NAD-dependent epimerase/dehydratase domain-containing protein (At5g19440), Arabidopsis thaliana

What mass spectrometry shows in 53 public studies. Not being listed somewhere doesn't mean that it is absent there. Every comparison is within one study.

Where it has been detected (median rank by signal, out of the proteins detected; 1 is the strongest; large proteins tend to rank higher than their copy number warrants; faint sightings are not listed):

- cell suspension culture  no. 33 of 4800 (1 study)
- cultured cells  no. 340 of 3500 (3 studies, 160 to 350)
- root  no. 940 of 5700 (6 studies, 160 to 1300)
- seedling (Arabidopsis thaliana with Actinacidiphila bryophytorum)  no. 670 of 2400 (1 study)
- seedling  no. 900 of 3900 (18 studies, middle half 800 to 1200)
- seedling (Arabidopsis thaliana with Actinacidiphila cocklensis)  no. 730 of 2400 (1 study)
- seed  no. 610 of 1400 (3 studies, 610 to 670)
- dry seed  no. 880 of 2800 (1 study)
- shoot  no. 1200 of 4800 (4 studies, 860 to 2500)
- whole plant  no. 1200 of 4600 (5 studies, 390 to 1800)
- rosette  no. 1000 of 3100 (4 studies, 690 to 1300)
- leaf  no. 1300 of 3100 (6 studies, 1200 to 1700)
- leaf epidermis  no. 1700 of 3700 (1 study)
- leaf epidermis (Arabidopsis thaliana with Fusarium graminearum)  no. 1800 of 3600 (1 study)

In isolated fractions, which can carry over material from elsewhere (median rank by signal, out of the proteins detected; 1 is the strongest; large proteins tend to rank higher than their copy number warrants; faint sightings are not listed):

- cell suspension culture, soluble fraction  no. 56 of 6000 (1 study)
- hypocotyl, cytosol  no. 400 of 2900 (1 study)
- seed, monosomes  no. 820 of 6300 (1 study)
- leaf apoplast, apoplastic fluid (Arabidopsis thaliana with Albugo candida)  no. 570 of 2000 (1 study)
- cultured cells, clathrin-coated vesicles  no. 780 of 3400 (1 study)
- seed, polysomes  no. 1500 of 5300 (1 study)

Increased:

- leaves of 28-day-old Arabidopsis thaliana plants | pNHP2 line vs wild type | 1.5-fold (n=3)
- seedlings of Arabidopsis thaliana Col-0 | 150 mM NaCl for 2 days vs untreated, in Col-0 | 2.3-fold (n=3)
- seedlings of Arabidopsis thaliana bes1-D mutant | 150 mM NaCl for 2 days vs untreated, in bes1-D | 2.8-fold (n=3)
- whole Arabidopsis thaliana plants | var1-1 mutant vs wild type, under cold stress at 12 °C | 1.5-fold (n=3)
- shoots of 14-day-old Arabidopsis thaliana seedlings grown on MS Gelzan plates | proUBQ10::sfGFP-MfnG (OMY-producing) vs wild type | 1.9-fold (n=3)
- Arabidopsis thaliana Col-0 plants | nitrogen starvation vs control with nitrogen | 1.9-fold (n=4)
- Arabidopsis thaliana plants | nitrogen starvation vs control with nitrogen, in atg5 knockout | 2-fold (n=4)
- Arabidopsis thaliana plants | nitrogen starvation vs control with nitrogen, in atg7 knockout | 2-fold (n=4)
- Arabidopsis thaliana plants | nitrogen starvation vs control with nitrogen, in atg8 nine-gene mutant | 1.9-fold (n=4)

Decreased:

- Arabidopsis thaliana suspension cell cultures | phosphate vs phosphate-starved | 2.4-fold (n=4)
- Arabidopsis thaliana suspension cell cultures | phosphite vs phosphate-starved | 1.7-fold (n=4)
- seeds of Arabidopsis thaliana Col-0 | 72 h vs 48 h after imbibition | 2-fold (n=3)
- whole seedlings of Arabidopsis thaliana Col-0 grown 3 days in the dark | 72 h white light vs 0 h (etiolated) | 1.6-fold (n=3)
- whole seedlings of Arabidopsis thaliana Col-0 grown 3 days in the dark | 96 h white light vs 0 h (etiolated) | 1.6-fold (n=3)
- axenic Arabidopsis thaliana seedlings grown in vitro for 24 days | chs5 mutant vs Col-0 wild type, both mock-inoculated | 1.9-fold (n=3)